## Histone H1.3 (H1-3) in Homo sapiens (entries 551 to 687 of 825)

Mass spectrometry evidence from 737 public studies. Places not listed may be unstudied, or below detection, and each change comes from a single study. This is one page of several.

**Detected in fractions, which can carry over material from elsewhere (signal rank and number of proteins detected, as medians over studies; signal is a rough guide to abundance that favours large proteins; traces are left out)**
HEK293 cells, polysome fractions 9-10: #850 of 2900 (1 study)
BxPC-3 cells, extracellular vesicles: #1100 of 3600 (2 studies, 190 to 1900)
iPSC-derived astrocytes, extracellular vesicles: #1100 of 3600 (1 study)
colorectal cancer cell lines, culture medium: #1200 of 4100 (1 study)
NB-EBC1 cells, plasma membrane: #1300 of 5000 (1 study)
metastatic melanoma tissue, extracellular vesicles: #1500 of 6000 (1 study)
SK-N-BE(2)-C cells, plasma membrane: #1400 of 4900 (1 study)
fibroblasts, organelles: #1800 of 6700 (1 study)

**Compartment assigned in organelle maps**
chromatin: THP-1 cells, A549 cells
nucleus: HEK293 cells

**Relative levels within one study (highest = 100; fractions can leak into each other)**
MCF7 cells 100, LCC2 cells 85, SK-BR-3 cells 69, HCC70 cells 67, down to HCC1954 cells 23
MCF7 cells 100, T47D cells 79, HCC1419 cells 70, MDA-MB-157 cells 53, down to HCC1143 cells 19
Kupffer cells 100, liver sinusoidal endothelial cells 5, hepatic stellate cells 1
embryoid bodies 100, induced pluripotent stem cells 54, foreskin fibroblasts 43
embryoid bodies 100, embryonic stem cells 65, foreskin fibroblasts 38
embryoid bodies 100, embryonic stem cells 88, foreskin fibroblasts 39
NB4 cells 100, KG-1a cells 99, OCI-AML5 cells 85, RS4;11 cells 78, down to MM6 cells 13
SH-4 cells 100, RPMI-7951 cells 99, A375 cells 89, G-361 cells 63, down to SK-MEL-3 cells 28
DND-41 cells 100, 380 cells 93, COG-LL-319h cells 89, TMD5 cells 84, down to TANOUE cells 23
TT cells 100, KYSE-270 cells 81, COR-L24 cells 29, SU.86.86 cells 27
lateral ganglionic eminence 100, medial ganglionic eminence 65, dorsal subventricular zone 35, cerebral cortex 28, down to spinal cord 5
HFE cells 100, NUGC cells 46
induced pluripotent stem cells 100, HUVEC 25, iPSC-derived endothelial cells 16
Jurkat cells 100, CAL-33 cells 54, HEK293T cells 35
HEK293T cells 100, U2OS cells 60, HCT116 cells 56, RPE1 cells 51
SNU-387 cells 100, PH5CH hepatocytes 57, Huh7 cells 24, HLF cells 12, down to Hep3B cells 1
Jurkat cells 100, A431 cells 88, BLM cells 75, LPS141 cells 58, down to K562 cells 23
H929 cells extracellular vesicles 100, U266 cells extracellular vesicles 43, MM.1S cells extracellular vesicles 11
MIA PaCa-2 cells 100, AsPC-1 cells 43, HPAC cells 42, PANC-1 cells 34, down to SW1990 cells 13
SNU-387 cells 100, PH5CH-LTm cells 71, PH5CH cells 57, PH5CM-LTb1 cells 55, down to Hep3B cells 1
IGROV1 cells 100, SK-OV-3 cells 65, A2780 cells 65, OVSAHO cells 58, down to ES-2 cells 9
fractions of neural stem cells: nucleus 100, whole 54, cytosol 17
K562 cells 100, NOMO-1 cells 72, MOLM-16 cells 27
MCF10A cells 100, BT-549 cells 95, MDA-MB-231 cells 3

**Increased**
SARS-CoV-2 infection vs mock [primary human brain astrocytes cultured from healthy cortical tissue]: 1.8× (n=3)
HIV-1 and SARS-CoV-2 co-infection vs mock [primary human brain astrocytes cultured from healthy cortical tissue]: 2.8× (n=3)
MitoQ vs untreated [human BE(2)-C MYCN-amplified neuroblastoma cells]: 1.8× (n=3)
prototypic OROV BeAn infection vs mock [brain organoids derived from human induced pluripotent stem cells]: 2.6× (n=3)
novel reassortant OROV infection vs mock [brain organoids derived from human induced pluripotent stem cells]: 2× (n=3)
development group (neonates and infants) vs children and adults [brain microvessels isolated from post-mortem human cortex]: 2.1× (n=10)
day 25 vs day 0 of differentiation [human cerebral organoids derived from stem cells]: 8.3× (n=4)
embryoid bodies vs iPSCs [embryoid bodies differentiated from human hi12 iPSCs vs human hi12 induced pluripotent stem cells]: 1.8× (n=3)
embryoid body differentiation vs undifferentiated stem cells [embryoid bodies differentiated from human H9 embryonic stem cells vs human H9 embryonic stem cells]: 1.5× (n=3)
late basophilic stage vs proerythroblast/early basophilic stage [FACS-sorted erythroid cells from in vitro differentiation of human CD34+ hematopoietic stem and progenitor cells]: 1.7× (n=4)
polychromatophilic stage vs late basophilic stage [FACS-sorted erythroid cells from in vitro differentiation of human CD34+ hematopoietic stem and progenitor cells]: 2× (n=4)
orthochromatic stage vs polychromatophilic stage [FACS-sorted erythroid cells from in vitro differentiation of human CD34+ hematopoietic stem and progenitor cells]: 1.7× (n=4)
active eosinophilic esophagitis vs controls without active disease [esophageal biopsies from people]: 1.8× (n=15)
YRDC knockdown vs control knockdown, both in high threonine medium [human GSC456 glioblastoma stem cells]: 1.7× (n=4)
V8 protease (24 h) vs vehicle control [culture medium of human HaCaT keratinocytes]: 1.5× (n=5)
gefitinib-resistant HCC827/GR vs parental HCC827 [human HCC827 lung adenocarcinoma cells]: 1.8× (n=3)
AAV5 triple transfection (72 h) vs mock transfection [human FreeStyle 293-F (HEK293) suspension cells]: 1.9× (n=3)
E326K GCase overexpression vs empty vector [human Flp-In T-REx HEK293 cells inducibly expressing V5-FLAG-tagged GCase or empty vector]: 1.4× (n=2)
POMGNT1 knockout vs wild type [human HEK293T cells]: 5.3× (n=5)
15 µM BI8626 (24 h) vs DMSO vehicle [human HEK293T cells]: 2.4× (n=4)
day 11 vs day 7 of culture [human hematopoietic stem cells cultured ex vivo]: 2.4× (n=4)
simvastatin (25 µM, 48 h) vs vehicle control [human HepG2 cells]: 2.2× (n=3, technical repeats)
MERS-CoV infection (24 h) vs mock [human Huh7 hepatoma cells]: 1.7× (n=3)
day 7 vs day 0 of differentiation [human imBMEP-A immortalized bone marrow erythroid progenitor cells]: 3× (n=8)
FAM134A/B/C, TEX264 and CCPG1 quintuple knockout vs wild type [day-12 induced neurons derived from human H9 embryonic stem cells]: 1.4× (n=3)
iPSC 201B7 vs parental dermal fibroblasts [human induced pluripotent stem cells 201B7 vs human dermal fibroblasts HDF1388 in culture]: 3× (n=3)
aneurysm tissue without thrombus vs control aorta [infrarenal abdominal aorta tissue from human adults]: 5.8× (n=5)
day 3 of neuronal differentiation vs undifferentiated iPSCs [human KOLF2.1J iPSCs differentiated into neurons in culture]: 1.6× (n=5)
day 7 of neuronal differentiation vs undifferentiated iPSCs [human KOLF2.1J iPSCs differentiated into neurons in culture]: 1.7× (n=5)
day 4 of differentiation vs day 0 iPSCs [human Ff-I01 iPSCs differentiated into hepatocyte-like cells in 2D culture]: 1.9× (n=2)
activation for 18 h vs unstimulated [human Jurkat T cells]: 1.8× (n=3)
heat shock (1 h recovery) vs mock shock [NP-40-soluble proteins of human K562 cells]: 1.7× (n=3)
large cell neuroendocrine carcinoma vs adenocarcinoma [early-stage non-small cell lung cancer tumours]: 1.4× (n=10)
co-culture with neural progenitor cells vs spheroids alone [human MCF-7 breast cancer cells FACS-sorted from 3D spheroids]: 1.8× (n=4)
wild-type COX4I1 cDNA vs empty vector [mitochondria isolated from COX4I1-knockout human MOLM-13 leukemia cells]: 1.7× (n=3)
100 nM crenolanib vs DMSO control [human MOLM-14 acute myeloid leukemia cells]: 1.3× (n=3)
crenolanib plus HPI-1 combination vs DMSO control [human MOLM-14 acute myeloid leukemia cells]: 1.3× (n=3)
neural progenitor cells vs pluripotent stem cells [neural progenitor cells differentiated from human induced pluripotent stem cells vs human induced pluripotent stem cells]: 4.1× (n=6)
day 120 vs day 40 in hSYN1::dTomato+ neurons [hSYN1::dTomato-positive cells FACS-sorted from telencephalic organoids grown from human H9 dual reporter stem cells]: 1.4× (n=3)
DOT1L inhibitor plus EZH2 inhibitor vs DMSO [human OCI-Ly8 diffuse large B cell lymphoma cells]: 1.5× (n=4)
wheldone (1 µM, 24 h) vs DMSO [human OV231 ovarian cancer cells]: 1.7× (n=3)
4 days vs 0 min of differentiation [human pluripotent stem cells differentiating into cerebral organoids]: 1.6× (n=4)
8 days vs 0 min of differentiation [human pluripotent stem cells differentiating into cerebral organoids]: 1.6× (n=4)
SW620 vs SW480 cells [human SW620 colorectal adenocarcinoma cells vs human SW480 colorectal adenocarcinoma cells]: 4× (n=3)
MVA infection (12 h) vs mock-infected (12 h) [PMA-differentiated human THP-1 macrophages]: 1.8× (n=2)
MVA infection with cytosine arabinoside (12 h) vs mock-infected (12 h) [PMA-differentiated human THP-1 macrophages]: 1.6× (n=2)
DON vs untreated [human U1 promonocytic cells latently infected with HIV-1]: 1.5× (n=3)
10 µM L41 (72 h) vs untreated [human U251 glioblastoma cells]: 1.5× (n=3)
TNF plus Smac mimetic (7 h) vs untreated [culture supernatant of human U937 cells]: 2.4× (n=4)
DON vs untreated [human U937 promonocytic cells]: 1.6× (n=3)
DON plus prostratin vs untreated [human U937 promonocytic cells]: 1.4× (n=3)
fibroid vs myometrium [uterine fibroid tissue from women undergoing surgery vs uterine myometrium tissue from women undergoing surgery for uterine fibroids]: 1.7× (n=39)

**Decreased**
6 Gy irradiation (48 h) vs untreated, in PBRM1 knockout cells [human 1BR3-hTERT immortalized fibroblasts]: 1.9× (n=2)
actinomycin D + nutlin-3a vs untreated [human A549 lung carcinoma cells (lysate)]: 2.9× (n=3)
cisplatin vs dimethylformamide vehicle [human A549 lung carcinoma cells]: 2.1× (n=5)
PRDX6 knockdown vs control siRNA [human A549 lung carcinoma cells]: 1.9× (n=3)
4 Gy ionizing radiation vs unirradiated, both control siRNA [human A549 lung carcinoma cells]: 1.9× (n=3)
EBV infection (2 days) vs uninfected [primary B cells isolated from human peripheral blood and cultured]: 1.7× (n=3)
EBV infection (4 days) vs uninfected [primary B cells isolated from human peripheral blood and cultured]: 5.3× (n=3)
EBV infection (7 days) vs uninfected [primary B cells isolated from human peripheral blood and cultured]: 6.2× (n=3)
EBV infection (14 days) vs uninfected [primary B cells isolated from human peripheral blood and cultured]: 6.5× (n=3)
EBV infection (28 days) vs uninfected [primary B cells isolated from human peripheral blood and cultured]: 5.4× (n=3)
alpha variant SARS-CoV-2 (7 days) vs not infected [human Calu-3 lung adenocarcinoma cells]: 1.6× (n=3)
day 70 vs day 0 of differentiation [human cerebral organoids derived from stem cells]: 2.7× (n=4)
day 120 vs day 0 of differentiation [human cerebral organoids derived from stem cells]: 2.4× (n=4)
30 days of differentiation vs undifferentiated stem cells [human neocortex-derived neuroepithelial stem cell cultures]: 2.2× (n=3)
60 days of differentiation vs undifferentiated stem cells [human neocortex-derived neuroepithelial stem cell cultures]: 25× (n=3)
90 days of differentiation vs undifferentiated stem cells [human neocortex-derived neuroepithelial stem cell cultures]: 9.5× (n=3)
120 days of differentiation vs undifferentiated stem cells [human neocortex-derived neuroepithelial stem cell cultures]: 8× (n=2)
rosiglitazone vs solvent control [adipocytes differentiated in culture from stromal vascular fraction cells of human subcutaneous adipose tissue]: 1.8× (n=7)
doxycycline-induced EWSR1-FLI1 knockdown vs untreated [human EW-7 Ewing sarcoma cells with doxycycline-inducible EWSR1-FLI1 shRNA]: 1.9× (n=3)
HSV-1 infection 48 h vs 0 h [human gingival fibroblasts cultured in vitro]: 3.7× (n=3)
USP18 knockout vs wild type, both treated with IFN [human HAP1 cells]: 2.8× (n=3)
IFNα2a vs untreated, in USP18 knockout [human HAP1 cells]: 2.8× (n=3)
NDUFB3 knockout vs wild type [human HEK293T cells]: 1.5× (n=3)
MG132 vs DMSO in complete medium [human HEK293T cells]: 1.7× (n=4)
MLN4924 vs DMSO in complete medium [human HEK293T cells]: 1.5× (n=4)
MG132 vs DMSO in cysteine-free medium [human HEK293T cells]: 1.8× (n=4)
MLN4924 vs DMSO in cysteine-free medium [human HEK293T cells]: 1.6× (n=4)
day 12 of hepatogenic differentiation vs day 0 undifferentiated [human induced pluripotent stem cells undergoing hepatogenic differentiation]: 4× (n=4)
day 12 of HC3X differentiation vs day 0 undifferentiated [human induced pluripotent stem cells undergoing hepatogenic differentiation]: 7.3× (n=4)
day 20 of HC3X differentiation vs day 0 undifferentiated [human induced pluripotent stem cells undergoing hepatogenic differentiation]: 8.7× (n=4)
HCMV infection (48 h) vs mock, in ZAP knockout cells [human HFF-1 foreskin fibroblasts]: 3× (n=4)
HCMV infection (72 h) vs mock, in ZAP knockout cells [human HFF-1 foreskin fibroblasts]: 2.1× (n=4)
CD44 siRNA knockdown vs control [human Hs578T breast cancer cells]: 1.8× (n=3)
6 h (S phase) vs 0 h after release from palbociclib arrest [human hTERT-RPE-1 cells synchronised with palbociclib]: 1.4× (n=2)
15 h (M/early G1) vs 0 h after release from palbociclib arrest [human hTERT-RPE-1 cells synchronised with palbociclib]: 1.4× (n=2)
SARS-CoV infection (24 h) vs mock [human Huh7 hepatoma cells]: 4.2× (n=3)
SARS-CoV infection (48 h) vs mock [human Huh7 hepatoma cells]: 3.7× (n=3)
replicative senescent vs proliferative [NP-40-insoluble fraction of human IMR90 lung fibroblasts]: 2× (n=4)
replicative senescent vs proliferative, both ATP-supplemented [NP-40-insoluble fraction of human IMR90 lung fibroblasts]: 2× (n=4)
replicative senescent vs proliferative [total lysate of human IMR90 lung fibroblasts]: 2.3× (n=4)
Inflachromene (5 days) vs untreated [proliferative early-passage human IMR90 lung fibroblasts]: 3.8× (n=3)
serum starvation (0.01% FBS, 1 day) vs complete medium [proliferative early-passage human IMR90 lung fibroblasts]: 2.3× (n=3)
replicative senescence vs proliferative cells [human IMR90 lung fibroblasts]: 1.9× (n=4)
replicative senescence vs proliferative, both treated with 8 uM Bortezomib for 4 h [human IMR90 lung fibroblasts]: 1.7× (n=4)
induced hepatocytes vs iPSCs, both control [induced hepatocytes differentiated from human iPSCs in culture vs human induced pluripotent stem cells]: 1.9× (n=5)
differentiation time point 10 vs time point 1 [human iPSC-derived NGN2-induced glutamatergic neurons]: 3.7× (n=2)
day 1 vs day 0 of neuronal differentiation [H9 human embryonic stem cells differentiating into induced neurons by NGN2 induction]: 1.9× (n=2)
day 2 vs day 0 of neuronal differentiation [H9 human embryonic stem cells differentiating into induced neurons by NGN2 induction]: 1.4× (n=2)
day 4 vs day 0 of neuronal differentiation [H9 human embryonic stem cells differentiating into induced neurons by NGN2 induction]: 1.3× (n=2)
day 8 vs day 0 of neuronal differentiation [H9 human embryonic stem cells differentiating into induced neurons by NGN2 induction]: 1.5× (n=2)
ML792 (400 nM, 48 h) vs DMSO vehicle [human ChiPS4 induced pluripotent stem cells]: quantified only in DMSO 0 h (n=4)